Title: Note:Similar to MEU1 S-methyl-5'-thioadenosine phosphorylase (Yarrowia lipolytica (strain CLIB 122 / E 150)) (MEU1), Yarrowia lipolytica

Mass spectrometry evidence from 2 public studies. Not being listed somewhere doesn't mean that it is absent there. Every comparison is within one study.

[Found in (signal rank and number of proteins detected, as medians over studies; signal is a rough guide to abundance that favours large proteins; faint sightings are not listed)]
  cultured cells — no. 370 of 4300 (2 studies, 280 to 460)

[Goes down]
  29 h vs 8 h — Yarrowia lipolytica W29 cells in a time-course culture — 1.8× (n=2)
  50 h vs 8 h — Yarrowia lipolytica W29 cells in a time-course culture — 1.8× (n=3)